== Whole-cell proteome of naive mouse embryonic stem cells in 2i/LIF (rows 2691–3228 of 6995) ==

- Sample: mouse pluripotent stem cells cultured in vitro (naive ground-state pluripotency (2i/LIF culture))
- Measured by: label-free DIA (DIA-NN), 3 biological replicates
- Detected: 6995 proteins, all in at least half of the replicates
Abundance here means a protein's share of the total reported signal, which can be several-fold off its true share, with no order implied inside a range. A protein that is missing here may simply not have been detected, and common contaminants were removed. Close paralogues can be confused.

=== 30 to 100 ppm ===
- RIKEN cDNA 2700062C07 gene (2700062C07Rik)
- ATP-binding cassette sub-family F member 3 (Abcf3)
- Acetyl-CoA carboxylase 1 (Acaca)
- Actin-related protein 10 (Actr10)
- Adenosine deaminase (Ada)
- Alpha-adducin (Add1)
- Transcription factor Gibbin (Ahdc1)
- Anaphase-promoting complex subunit 1 (Anapc1)
- Anaphase-promoting complex subunit 7 (Anapc7)
- Brefeldin A-inhibited guanine nucleotide-exchange protein 2 (Arfgef2)
- E3 ubiquitin-protein ligase ARIH1 (Arih1)
- Actin-related protein 2/3 complex subunit 1A (Arpc1a)
- Histone chaperone ASF1A (Asf1a)
- Argininosuccinate lyase (Asl)
- ATPase family AAA domain-containing protein 2 (Atad2)
- Sodium/potassium-transporting ATPase subunit alpha-3 (Atp1a3)
- Ataxin-3 (Atxn3)
- Expressed sequence AU018091 (AU018091)
- BRISC and BRCA1-A complex member 2 (Babam2)
- BAG family molecular chaperone regulator 1 (Bag1)
- Peregrin (Brpf1)
- Calmodulin-regulated spectrin-associated protein 3 (Camsap3)
- Coiled-coil domain-containing protein 77 (Ccdc77)
- Cell division cycle protein 27 homolog (Cdc27)
- Hsp90 co-chaperone Cdc37-like 1 (Cdc37l1)
- Cdc42 effector protein 4 (Cdc42ep4)
- CDK5 regulatory subunit-associated protein 2 (Cdk5rap2)
- CDKN2A-interacting protein (Cdkn2aip)
- Centromere protein C (Cenpc)
- MICOS complex subunit Mic25 (Chchd6)
- Chromodomain-helicase-DNA-binding protein 2 (Chd2)
- Chromatin accessibility complex protein 1 (Chrac1)
- CLIP-associating protein 1 (Clasp1)
- CLIP-associating protein 2 (Clasp2)
- Polyribonucleotide 5'-hydroxyl-kinase Clp1 (Clp1)
- Cap-specific mRNA (nucleoside-2'-O-)-methyltransferase 1 (Cmtr1)
- CCR4-NOT transcription complex subunit 8 (Cnot8)
- Protein canopy homolog 4 (Cnpy4)
- COMM domain-containing protein 10 (Commd10)
- COMM domain-containing protein 4 (Commd4)
- COP9 signalosome complex subunit 7b (Cops7b)
- Coactosin-like protein (Cotl1)
- Cytochrome c oxidase subunit 7A2-like, mitochondrial (Cox7a2l)
- Cartilage-associated protein (Crtap)
- CST complex subunit CTC1 (Ctc1)
- DDB1- and CUL4-associated factor 7 (Dcaf7)
- Deoxycytidine kinase (Dck)
- Dynactin subunit 4 (Dctn4)
- Peroxisomal 2,4-dienoyl-CoA reductase [(3E)-enoyl-CoA-producing] (Decr2)
- Delta(24)-sterol reductase (Dhcr24)
- Dihydroorotate dehydrogenase (quinone), mitochondrial (Dhodh)
- ATP-dependent RNA helicase DHX29 (Dhx29)
- ATP-dependent RNA helicase DHX30 (Dhx30)
- RNA helicase (Dhx38)
- Mitochondrial import inner membrane translocase subunit TIM14 (Dnajc19)
- DnaJ homolog subfamily C member 24 (Dnajc24)
- Dihydropyrimidinase-related protein 2 (Dpysl2)
- Kinetochore-associated protein DSN1 homolog (Dsn1)
- Proteasome adapter and scaffold protein ECM29 (Ecpas)
- Engulfment and cell motility protein 1 (Elmo1)
- General transcription and DNA repair factor IIH helicase/translocase subunit XPB (Ercc3)
- Endoplasmic reticulum-Golgi intermediate compartment protein 3 (Ergic3)
- Extended synaptotagmin-1 (Esyt1)
- Fas apoptotic inhibitory molecule 1 (Faim)
- F-box only protein 30 (Fbxo30)
- Ferrochelatase, mitochondrial (Fech)
- Formin-binding protein 1-like (Fnbp1l)
- Cyclin-G-associated kinase (Gak)
- Golgi to ER traffic protein 4 homolog (Get4)
- Glucose-induced degradation protein 8 homolog (Gid8)
- Predicted gene, 50478 (Gm50478)
- Glia maturation factor gamma (Gmfg)
- GMP reductase 2 (Gmpr2)
- Guanine nucleotide-binding protein-like 1 (Gnl1)
- N-acetylglucosamine-6-sulfatase (Gns)
- Cell surface A33 antigen (Gpa33)
- Transcription initiation factor IIB (Gtf2b)
- G2 and S phase-expressed protein 1 (Gtse1)
- HAUS augmin-like complex subunit 8 (Haus8)
- Tyrosine-protein kinase HCK (Hck)
- DNA helicase B (Helb)
- Heterogeneous nuclear ribonucleoprotein H2 (Hnrnph2)
- Heterogeneous nuclear ribonucleoprotein H3 (Hnrnph3)
- GTPase HRas (Hras)
- Estradiol 17-beta-dehydrogenase 11 (Hsd17b11)
- Heat shock 70 kDa protein 1B (Hspa1b)
- Heat shock 70 kDa protein 1-like (Hspa1l)
- Hsp70-binding protein 1 (Hspbp1)
- Integrin-linked kinase-associated serine/threonine phosphatase 2C (Ilkap)
- Integrator complex subunit 1 (Ints1)
- Integrator complex subunit 11 (Ints11)
- Integrator complex subunit 12 (Ints12)
- Integrator complex subunit 2 (Ints2)
- Interferon regulatory factor 2-binding protein 2 (Irf2bp2)
- Isochorismatase domain-containing protein 1 (Isoc1)
- Transcription factor JunD (Jund)
- Histone acetyltransferase KAT6B (Kat6b)
- Lysine-specific demethylase 5B (Kdm5b)
- Kinesin family member 13B (Kif13b)
- Kinesin-like protein KIF23 (Kif23)
- Mast/stem cell growth factor receptor Kit (Kit)
- Krueppel-like factor 4 (Klf4)
- Histone-lysine N-methyltransferase KMT5C (Kmt5c)
- Kinetochore-associated protein 1 (Kntc1)
- Importin subunit alpha-3 (Kpna4)
- Keratin, type II cytoskeletal 7 (Krt7)
- Lethal(3)malignant brain tumor-like protein 2 (L3mbtl2)
- Laminin subunit gamma-2 (Lamc2)
- Glutathione S-transferase LANCL1 (Lancl1)
- Latexin (Lxn)
- Dual specificity mitogen-activated protein kinase kinase 6 (Map2k6)
- Mitogen-activated protein kinase kinase kinase 3 (Map3k3)
- Germinal-center associated nuclear protein (Mcm3ap)
- ATPase MORC2A (Morc2a)
- M-phase phosphoprotein 8 (Mphosph8)
- Large ribosomal subunit protein uL24m (Mrpl24)
- Large ribosomal subunit protein mL39 (Mrpl39)
- Large ribosomal subunit protein mL62 (Mrpl58)
- Small ribosomal subunit protein uS14m (Mrps14)
- Small ribosomal subunit protein mS25 (Mrps25)
- Metastasis-associated protein MTA3 (Mta3)
- Multivesicular body subunit 12A (Mvb12a)
- Unconventional myosin-XVIIIa (Myo18a)
- Unconventional myosin-Ic (Myo1c)
- Unconventional myosin-IXb (Myo9b)
- NEDD4-binding protein 1 (N4bp1)
- NEDD4-binding protein 2 (N4bp2)
- ATP-dependent (S)-NAD(P)H-hydrate dehydratase (Naxd)
- Nucleoporin NDC1 (Ndc1)
- Kinetochore protein NDC80 homolog (Ndc80)
- N-acetylneuraminate lyase (Npl)
- Nurim (Nrm)
- Nuclear speckle splicing regulatory protein 1 (Nsrp1)
- Kinetochore protein Nuf2 (Nuf2)
- Nucleoporin NUP188 (Nup188)
- Protein NYNRIN (Nynrin)
- Oocyte-expressed protein homolog (Ooep)
- Beta-parvin (Parvb)
- Pre-mRNA cleavage complex 2 protein Pcf11 (Pcf11)
- 3-phosphoinositide-dependent protein kinase 1 (Pdpk1)
- PDZ domain-containing protein 11 (Pdzd11)
- Phosphoglucomutase-1 (Pgm1)
- PHD finger protein 11 (Phf11)
- Phytanoyl-CoA hydroxylase-interacting protein (Phyhip)
- Phosphatidylserine decarboxylase proenzyme, mitochondrial (Pisd)
- Phosphatidylinositol transfer protein alpha isoform (Pitpna)
- 1-phosphatidylinositol 4,5-bisphosphate phosphodiesterase eta-1 (Plch1)
- Plasminogen receptor (KT) (Plgrkt)
- PMS1 homolog 1, mismatch repair system component (Pms1)
- DNA-directed RNA polymerase I subunit RPA2 (Polr1b)
- RING-type E3 ubiquitin-protein ligase PPIL2 (Ppil2)
- 5'-AMP-activated protein kinase catalytic subunit alpha-1 (Prkaa1)
- cAMP-dependent protein kinase catalytic subunit alpha (Prkaca)
- DNA-dependent protein kinase catalytic subunit (Prkdc)
- cGMP-dependent protein kinase 2 (Prkg2)
- Prolyl-tRNA synthetase associated domain-containing protein 1 (Prorsd1)
- Peroxiredoxin-like 2A (Prxl2a)
- Small ribosomal subunit protein mS39 (Ptcd3)
- UPF0711 protein C18orf21 homolog (Q5XFZ0)
- Queuine tRNA-ribosyltransferase accessory subunit 2 (Qtrt2)
- Rab11 family-interacting protein 1 (Rab11fip1)
- Ras-related protein Rab-8A (Rab8a)
- Geranylgeranyl transferase type-2 subunit alpha (Rabggta)
- Ras association (RalGDS/AF-6) and pleckstrin homology domains 1 (Raph1)
- RNA binding protein fox-1 homolog 2 (Rbfox2)
- GTP-binding protein Rheb (Rheb)
- RWD domain-containing protein 1 (Rwdd1)
- Selenocysteine lyase (Scly)
- Protein SCO1 homolog, mitochondrial (Sco1)
- Protein transport protein Sec23B (Sec23b)
- Protein transport protein Sec61 subunit beta (Sec61b)
- Translocation protein SEC62 (Sec62)
- Histone-lysine N-methyltransferase SETD2 (Setd2)
- SH3 domain-binding glutamic acid-rich-like protein 3 (Sh3bgrl3)
- Endophilin-B2 (Sh3glb2)
- SHC-transforming protein 1 (Shc1)
- Histone RNA hairpin-binding protein (Slbp)
- Neutral amino acid transporter B(0) (Slc1a5)
- Probable UDP-sugar transporter protein SLC35A4 (Slc35a4)
- Cationic amino acid transporter 3 (Slc7a3)
- Mothers against decapentaplegic homolog 2 (Smad2)
- Mothers against decapentaplegic homolog 4 (Smad4)
- SWI/SNF-related matrix-associated actin-dependent regulator of chromatin subfamily D member 2 (Smarcd2)
- Spindlin-1 (Spin1)
- Kunitz-type protease inhibitor 1 (Spint1)
- Serine palmitoyltransferase 1 (Sptlc1)
- Serine/arginine-rich splicing factor 10 (Srsf10)
- Double-stranded RNA-binding protein Staufen homolog 1 (Stau1)
- CST complex subunit STN1 (Stn1)
- Transcription initiation factor TFIID subunit 5 (Taf5)
- Serine/threonine-protein kinase TAO1 (Taok1)
- TBC1 domain family member 13 (Tbc1d13)
- Mitochondrial import inner membrane translocase subunit Tim10 (Timm10)
- TIMELESS-interacting protein (Tipin)
- Transmembrane 9 superfamily member 3 (Tm9sf3)
- Transmembrane protein 214 (Tmem214)
- Toll-interacting protein (Tollip)
- DNA topoisomerase 2-beta (Top2b)
- Torsin-1A-interacting protein 1 (Tor1aip1)
- tRNA methyltransferase 10 homolog C (Trmt10c)
- Transformation/transcription domain-associated protein (Trrap)
- tRNA-splicing endonuclease subunit Sen15 (Tsen15)
- Thiosulfate sulfurtransferase (Tst)
- Transcription termination factor 2 (Ttf2)
- Gamma-taxilin (Txlng)
- Ubiquitin-associated protein 1 (Ubap1)
- Ubiquinol-cytochrome c reductase complex assembly factor 2 (Uqcc2)
- Unconventional prefoldin RPB5 interactor (Uri1)
- Ubiquitin carboxyl-terminal hydrolase 36 (Usp36)
- Vacuolar ATPase assembly protein VMA22 (Vma22)
- WASH complex subunit 4 (Washc4)
- Actin nucleation-promoting factor WASL (Wasl)
- Serine/threonine-protein kinase WNK1 (Wnk1)
- Exportin-7 (Xpo7)
- 5'-3' exoribonuclease 1 (Xrn1)
- YEATS domain-containing protein 2 (Yeats2)
- Synaptobrevin homolog YKT6 (Ykt6)
- YLP motif-containing protein 1 (Ylpm1)
- Protein archease (Zbtb8os)
- Zinc finger CCCH domain-containing protein 14 (Zc3h14)
- Zinc finger CCCH domain-containing protein 18 (Zc3h18)
- Zinc finger CCCH-type antiviral protein 1 (Zc3hav1)
- Zinc finger protein 978 (Zfp978)
- Zinc finger matrin-type protein 2 (Zmat2)
- CAAX prenyl protease 1 homolog (Zmpste24)
- Zinc finger MYM-type protein 2 (Zmym2)
- Zinc finger, MYND-type-containing 8 (Zmynd8)
- Box C/D snoRNA protein 1 (Znhit6)
- Protein zwilch homolog (Zwilch)

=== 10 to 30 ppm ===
- RIKEN cDNA 4930522L14 gene (4930522L14Rik)
- RIKEN cDNA 8030462N17 gene (8030462N17Rik)
- Aladin (Aaas)
- Alanyl-tRNA editing protein Aarsd1 (Aarsd1)
- Tyrosine-protein kinase ABL2 (Abl2)
- Actin-related protein 5 (Actr5)
- ADP-dependent glucokinase (Adpgk)
- Arf-GAP domain and FG repeat-containing protein 2 (Agfg2)
- Aldehyde dehydrogenase family 3 member A2 (Aldh3a2)
- Dolichyl-phosphate beta-glucosyltransferase (Alg5)
- Ankyrin repeat and MYND domain-containing protein 2 (Ankmy2)
- Adipocyte plasma membrane-associated protein (Apmap)
- ADP-ribosylation factor 5 (Arf5)
- ADP-ribosylation factor GTPase-activating protein 1 (Arfgap1)
- ADP-ribosylation factor GTPase-activating protein 2 (Arfgap2)
- Rho GTPase-activating protein 29 (Arhgap29)
- Rho GTPase-activating protein 32 (Arhgap32)
- Rho guanine nucleotide exchange factor 7 (Arhgef7)
- ADP-ribosylation factor-like protein 1 (Arl1)
- ATPase family AAA domain-containing protein 5 (Atad5)
- Ataxin-2 (Atxn2)
- BRCA1-associated RING domain protein 1 (Bard1)
- Basal cell adhesion molecule (Bcam)
- 2-oxoisovalerate dehydrogenase subunit alpha, mitochondrial (Bckdha)
- B-cell CLL/lymphoma 7 protein family member A (Bcl7a)
- BEN domain-containing protein 3 (Bend3)
- RecQ-like DNA helicase BLM (Blm)
- Golgi-resident adenosine 3',5'-bisphosphate 3'-phosphatase (Bpnt2)
- Calcium-regulated heat stable protein 1 (Carhsp1)
- E3 ubiquitin-protein ligase CBL (Cbl)
- E3 ubiquitin-protein ligase Hakai (Cbll1)
- Coiled-coil domain-containing protein 12 (Ccdc12)
- Coiled-coil domain-containing protein 43 (Ccdc43)
- Thyroid transcription factor 1-associated protein 26 (Ccdc59)
- Coiled-coil domain-containing protein 6 (Ccdc6)
- Coiled-coil domain-containing protein 86 (Ccdc86)
- Cyclin-H (Ccnh)
- CD151 antigen (Cd151)
- Anaphase-promoting complex subunit CDC26 (Cdc26)
- CDK5 regulatory subunit-associated protein 3 (Cdk5rap3)
- Threonylcarbamoyladenosine tRNA methylthiotransferase (Cdkal1)
- Chromodomain-helicase-DNA-binding protein 1-like (Chd1l)
- Serine/threonine-protein kinase Chk2 (Chek2)
- Calcineurin B homologous protein 1 (Chp1)
- Chromosome transmission fidelity protein 18 homolog (Chtf18)
- Cytosolic iron-sulfur assembly component 2B (Ciao2b)
- COX assembly mitochondrial protein 2 homolog (Cmc2)
- CCR4-NOT transcription complex subunit 10 (Cnot10)
- CCR4-NOT transcription complex subunit 11 (Cnot11)
- CCR4-NOT transcription complex subunit 2 (Cnot2)
- COMM domain-containing protein 1 (Commd1)
- COMM domain-containing protein 2 (Commd2)
- Death domain-containing protein CRADD (Cradd)
- Cysteine-rich protein 2 (Crip2)
- Teratocarcinoma-derived growth factor (Cripto)
- Tyrosine-protein kinase CSK (Csk)
- Leydig cell tumor 10 kDa protein homolog (D8Ertd738e)
- Death domain-associated protein 6 (Daxx)
- Probable ATP-dependent RNA helicase DDX49 (Ddx49)
- DEP domain-containing mTOR-interacting protein (Deptor)
- Dehydrogenase/reductase SDR family member 4 (Dhrs4)
- 2-oxoadipate dehydrogenase complex component E1 (Dhtkd1)
- Diphthine methyl ester synthase (Dph5)
- Diphthine methyltransferase (Dph7)
- Dolichol-phosphate mannosyltransferase subunit 1 (Dpm1)
- Segment polarity protein dishevelled homolog DVL-2 (Dvl2)
- Cytoplasmic dynein 1 light intermediate chain 2 (Dync1li2)
- Dual specificity tyrosine-phosphorylation-regulated kinase 1A (Dyrk1a)
- Transcription factor E2F5 (E2f5)
- Selenocysteine-specific elongation factor (Eefsec)
- Egl nine homolog 1 (Egln1)
- Histone-lysine N-methyltransferase EHMT1 (Ehmt1)
- Eukaryotic translation initiation factor 4E-binding protein 2 (Eif4ebp2)
- Eukaryotic translation initiation factor 4E transporter (Eif4enif1)
- ETS translocation variant 5 (Etv5)
- Exocyst complex component 1 (Exoc1)
- Exocyst complex component 3 (Exoc3)
- Protein FAM118B (Fam118b)
- Protein FAM98A (Fam98a)
- F-box only protein 15 (Fbxo15)
- NADPH:adrenodoxin oxidoreductase, mitochondrial (Fdxr)
- Four and a half LIM domains protein 1 (Fhl1)
- Protein farnesyltransferase subunit beta (Fntb)
- Forkhead box protein P4 (Foxp4)
- Ferric-chelate reductase 1 (FRRS1)
- FUN14 domain-containing protein 2 (Fundc2)
- GA-binding protein subunit beta-1 (Gabpb1)
- GTPase-activating protein and VPS9 domain-containing protein 1 (Gapvd1)
- ADP-ribosylation factor-binding protein GGA3 (Gga3)
- Beta-galactosidase (Glb1)
- Glutaredoxin-related protein 5, mitochondrial (Glrx5)
- Glutamine synthetase (Glul)
- Predicted gene 14399 (Gm14399)
- Glucocorticoid modulatory element-binding protein 1 (Gmeb1)
- Glucocorticoid modulatory element-binding protein 2 (Gmeb2)
- Guanine nucleotide-binding protein G(i) subunit alpha-3 (Gnai3)
- Guanine nucleotide-binding protein G(s) subunit alpha isoforms XLas (Gnas)
- G patch domain-containing protein 8 (Gpatch8)
- GPN-loop GTPase 3 (Gpn3)
- Protein C10 (Grcc10)
- General transcription factor IIH subunit 3 (Gtf2h3)
- General transcription factor 3C polypeptide 1 (Gtf3c1)
- General transcription factor 3C polypeptide 5 (Gtf3c5)
- HAUS augmin-like complex subunit 3 (Haus3)
- Hepatocyte growth factor-regulated tyrosine kinase substrate (Hgs)
- 3-hydroxyisobutyryl-CoA hydrolase, mitochondrial (Hibch)
- Adenosine 5'-monophosphoramidase HINT2 (Hint2)
- High mobility group protein 20A (Hmg20a)
- Hyaluronan mediated motility receptor (Hmmr)
- L-fucose dehydrogenase (Hsd17b14)
- Heat shock 70 kDa protein 13 (Hspa13)
- Inosine-5'-monophosphate dehydrogenase 1 (Impdh1)
- Insulin-1 (Ins1)
- Integrator complex subunit 7 (Ints7)
- Iron-sulfur cluster assembly enzyme ISCU (Iscu)
- Integrin alpha-5 (Itga5)
- KAT8 regulatory NSL complex subunit 2 (Kansl2)
- Histone acetyltransferase KAT8 (Kat8)
- Keratin, type II cytoskeletal 8 (Krt8)
- LIM and senescent cell antigen-like-containing domain protein 1 (Lims1)
- Lysophospholipid acyltransferase 5 (Lpcat3)
- Leucine-rich repeat and calponin homology domain-containing protein 4 (Lrch4)
- Leucine-rich repeat-containing protein 57 (Lrrc57)
- E3 ubiquitin-protein ligase listerin (Ltn1)
- Lysosomal alpha-mannosidase (Man2b1)
- Amine oxidase [flavin-containing] B (Maob)
- Dual specificity mitogen-activated protein kinase kinase 2 (Map2k2)
- Dual specificity mitogen-activated protein kinase kinase 4 (Map2k4)
- Microtubule-associated protein RP/EB family member 2 (Mapre2)
- MAP/microtubule affinity-regulating kinase 3 (Mark3)
- NAD-dependent malic enzyme, mitochondrial (Me2)
- Mediator of RNA polymerase II transcription subunit 20 (Med20)
- Maternal embryonic leucine zipper kinase (Melk)
- RNA N(6)-adenosine-methyltransferase METTL16 (Mettl16)
- tRNA N(3)-cytidine methyltransferase METTL2 (Mettl2)
- rRNA N(6)-adenosine-methyltransferase METTL5 (Mettl5)
- Transport and Golgi organization protein 1 homolog (Mia3)
- [F-actin]-monooxygenase MICAL1 (Mical1)
- Mannosyl-oligosaccharide glucosidase (Mogs)
- MAGUK p55 subfamily member 7 (Mpp7)
- Ras-related protein M-Ras (Mras)
- Large ribosomal subunit protein uL10m (Mrpl10)
- Large ribosomal subunit protein uL14m (Mrpl14)
- Large ribosomal subunit protein bL17m (Mrpl17)
- Large ribosomal subunit protein bL32m (Mrpl32)
- Large ribosomal subunit protein bL33m (Mrpl33)
- Large ribosomal subunit protein mL43 (Mrpl43)
- Large ribosomal subunit protein mL46 (Mrpl46)
- Small ribosomal subunit protein bS16m (Mrps16)
- Phosphatidylinositol-3,5-bisphosphate 3-phosphatase MTMR2 (Mtmr2)
- Serine/threonine-protein kinase mTOR (Mtor)
- N-acylneuraminate-9-phosphatase (Nanp)
- Protein NATD1 (Natd1)
- NADH dehydrogenase [ubiquinone] iron-sulfur protein 3, mitochondrial (Ndufs3)
- NADH dehydrogenase [ubiquinone] iron-sulfur protein 7, mitochondrial (Ndufs7)
- NADH dehydrogenase [ubiquinone] iron-sulfur protein 8, mitochondrial (Ndufs8)
- Nectin-2 (Nectin2)
- Serine/threonine-protein kinase Nek3 (Nek3)
- Nuclear factor related to kappa-B-binding protein (Nfrkb)
- Transcriptional repressor NF-X1 (Nfx1)
- Protein Niban 1 (Niban1)
- Nipped-B-like protein (Nipbl)
- Protein NipSnap homolog 2 (Nipsnap2)
- Ribosyldihydronicotinamide dehydrogenase [quinone] (Nqo2)
- Cytosolic 5'-nucleotidase 3A (Nt5c3a)
- 5'-nucleotidase domain-containing protein 1 (Nt5dc1)
- 5'-nucleotidase domain-containing 2 (Nt5dc2)
- Nuclear pore complex protein Nup160 (Nup160)
- OCIA domain-containing protein 1 (Ociad1)
- Oxysterol-binding protein-related protein 11 (Osbpl11)
- Prolyl 4-hydroxylase subunit alpha-1 (P4ha1)
- PALM2-AKAP2 fusion protein (Pakap)
- Poly(ADP-ribose) glycohydrolase (Parg)
- Protein PAT1 homolog 1 (Patl1)
- PAX3- and PAX7-binding protein 1 (Paxbp1)
- Polycomb group RING finger protein 2 (Pcgf2)
- PCI domain-containing protein 2 (Pcid2)
- Choline-phosphate cytidylyltransferase A (Pcyt1a)
- 2',5'-phosphodiesterase 12 (Pde12)
- Protein disulfide-isomerase A5 (Pdia5)
- Peflin (Pef1)
- Peroxisomal biogenesis factor 19 (Pex19)
- Membrane-associated progesterone receptor component 2 (Pgrmc2)
- Phosphatidylinositol 4-phosphate 3-kinase C2 domain-containing subunit alpha (Pik3c2a)
- Phosphatidylinositol 5-phosphate 4-kinase type-2 beta (Pip4k2b)
- Pyridoxine-5'-phosphate oxidase (Pnpo)
- Protein O-glucosyltransferase 2 (Poglut2)
- DNA polymerase beta (Polb)
- DNA-directed RNA polymerase I subunit RPA43 (Polr1f)
- DNA-directed RNA polymerase I subunit RPA12 (Polr1h)
- DNA-directed RNA polymerase II subunit RPB4 (Polr2d)
- DNA-directed RNA polymerase III subunit RPC2 (Polr3b)
- DNA-directed RNA polymerase III subunit RPC7 (Polr3g)
- POU domain, class 2, transcription factor 1 (Pou2f1)
- Liprin-beta-1 (Ppfibp1)
- Protein phosphatase 1 regulatory subunit 1A (Ppp1r1a)
- Serine/threonine-protein phosphatase 2B catalytic subunit beta isoform (Ppp3cb)
- PRKR-interacting protein 1 (Prkrip1)
- Prominin-1 (Prom1)
- Pre-mRNA-splicing factor 18 (Prpf18)
- Protein PRRC1 (Prrc1)
- Proteasome assembly chaperone 3 (Psmg3)
- Prostaglandin E synthase 2 (Ptges2)
- Focal adhesion kinase 1 (Ptk2)
- Tyrosine-protein phosphatase non-receptor type 2 (Ptpn2)
- Tyrosine-protein phosphatase non-receptor type 23 (Ptpn23)
- tRNA pseudouridine synthase Pus10 (Pus10)
- Ras-related protein Rab-1B (Rab1b)
- Rab3 GTPase-activating protein catalytic subunit (Rab3gap1)
- Ras-related protein Rab-4A (Rab4a)
- Rab GTPase-binding effector protein 1 (Rabep1)
- Rab GTPase-binding effector protein 2 (Rabep2)
- DNA repair protein RAD51 homolog 1 (Rad51)
- Ras-related protein Rap-2b (Rap2b)
- E3 ubiquitin-protein ligase RBBP6 (Rbbp6)
- RNA-binding protein 5 (Rbm5)
- RNA-binding motif protein 6 (Rbm6)
- RNA-binding motif, single-stranded-interacting protein 1 (Rbms1)
- Reticulocalbin-2 (Rcn2)
- N-acylglucosamine 2-epimerase (Renbp)
- Mitochondrial Rho GTPase 1 (Rhot1)
- RAB7A-interacting MON1-CCZ1 complex subunit 1 (Rimoc1)
- Serine/threonine-protein kinase RIO3 (Riok3)
- Ribonuclease H2 subunit C (Rnaseh2c)
- Ring finger protein 113A2 (Rnf113a2)
- E3 ubiquitin-protein ligase RNF181 (Rnf181)
- E3 ubiquitin-protein ligase Rnf220 (Rnf220)
- Large ribosomal subunit protein eL37 (Rpl37)
- Regulation of nuclear pre-mRNA domain-containing protein 2 (Rprd2)
- Ribosomal RNA-processing protein 8 (Rrp8)
- Reticulon-3 (Rtn3)
- Phosphatidylinositol-3-phosphatase SAC1 (Sacm1l)
- Sorting and assembly machinery component 50 homolog (Samm50)
- Protein transport protein Sec61 subunit gamma (Sec61g)
- Leukocyte elastase inhibitor A (Serpinb1a)
- Serpin H1 (Serpinh1)
- Scm-like with four MBT domains protein 2 (Sfmbt2)
- Leucine-rich repeat protein SHOC-2 (Shoc2)
- Protein SHQ1 homolog (Shq1)
- SIN3-HDAC complex-associated factor (Sinhcaf)
- NAD-dependent protein deacylase sirtuin-6 (Sirt6)
- Probable RNA polymerase II nuclear localization protein SLC7A6OS (Slc7a6os)
- Schlafen family member 9 (Slfn9)
- Pre-mRNA-splicing factor SLU7 (Slu7)
- Structural maintenance of chromosomes protein 5 (Smc5)
- Structural maintenance of chromosomes protein 6 (Smc6)
- Nonsense-mediated mRNA decay factor SMG7 (Smg7)
- Small integral membrane protein 20 (Smim20)
- SNARE-associated protein Snapin (Snapin)
- Sortilin-related receptor (Sorl1)
- Spindle and centriole-associated protein 1 (Spice1)
- SRSF protein kinase 2 (Srpk2)
- Microtubule nucleation factor SSNA1 (Ssna1)
- Cohesin subunit SA-2 (Stag2)
- Syntaxin-8 (Stx8)
- SUN domain-containing protein 1 (Sun1)
- Transforming acidic coiled-coil-containing protein 3 (Tacc3)
- Phosphatidate cytidylyltransferase, mitochondrial (Tamm41)
- Tubulin-specific chaperone D (Tbcd)
- Tubulin-specific chaperone E (Tbce)
- Transducin beta-like protein 2 (Tbl2)
- Methylcytosine dioxygenase TET2 (Tet2)
- Transcription factor EB (Tfeb)
- Trimethylguanosine synthase (Tgs1)
- THO complex subunit 6 homolog (Thoc6)
- Thiamine-triphosphatase (Thtpa)
- Mitochondrial import inner membrane translocase subunit Tim17-B (Timm17b)
- Transmembrane emp24 domain-containing protein 9 (Tmed9)
- Transmembrane protein 11, mitochondrial (Tmem11)
- Transmembrane protein 19 (Tmem19)
- Transmembrane protein 87A (Tmem87a)
- Mitochondrial import receptor subunit TOM22 homolog (Tomm22)
- TP53-regulated inhibitor of apoptosis 1 (Triap1)
- TRIO and F-actin-binding protein (Triobp)
- tRNA (uracil-5-)-methyltransferase homolog A (Trmt2a)
- Tumor susceptibility gene 101 protein (Tsg101)
- Pre-rRNA-processing protein TSR2 homolog (Tsr2)
- Tetratricopeptide repeat protein 27 (Ttc27)
- Dual specificity protein kinase TTK (Ttk)
- Tubulin--tyrosine ligase-like protein 12 (Ttll12)
- Speckle targeted PIP5K1A-regulated poly(A) polymerase (Tut1)
- Thioredoxin domain-containing protein 5 (Txndc5)
- UDP-N-acetylhexosamine pyrophosphorylase (Uap1)
- Ubiquitin-like modifier-activating enzyme 5 (Uba5)
- Ubiquitin-conjugating enzyme E2 B (Ube2b)
- Ubiquitin-conjugating enzyme E2 E1 (Ube2e1)
- Ubiquitin-protein ligase E3C (Ube3c)
- Ubiquitin-like domain-containing CTD phosphatase 1 (Ublcp1)
- UBX domain-containing protein 2B (Ubxn2b)
- UTP--glucose-1-phosphate uridylyltransferase (Ugp2)
- Serine/threonine-protein kinase ULK1 (Ulk1)
- Protein unc-119 homolog B (Unc119b)
- Upstream stimulatory factor 1 (Usf1)
- Deubiquitinating protein VCPIP1 (Vcpip1)
- WW domain-binding protein 4 (Wbp4)
- Exportin-4 (Xpo4)
- Transcriptional coactivator YAP1 (Yap1)
- Tyrosine--tRNA ligase, mitochondrial (Yars2)
- Threonylcarbamoyl-AMP synthase (Yrdc)
- Zinc finger CCCH domain-containing protein 4 (Zc3h4)
- Zinc finger CCHC domain-containing protein 3 (Zcchc3)
- Zinc finger protein 185 (Zfp185)
- Abscission/NoCut checkpoint regulator (Zfyve19)
- Zinc finger MIZ domain-containing protein 2 (Zmiz2)
- Zinc finger protein 106 (Znf106)
- Zinc finger protein 462 (Znf462)
- E3 ubiquitin-protein ligase ZNF598 (Znf598)
- Zinc finger and SCAN domain-containing protein 10 (Zscan10)
- Centromere/kinetochore protein zw10 homolog (Zw10)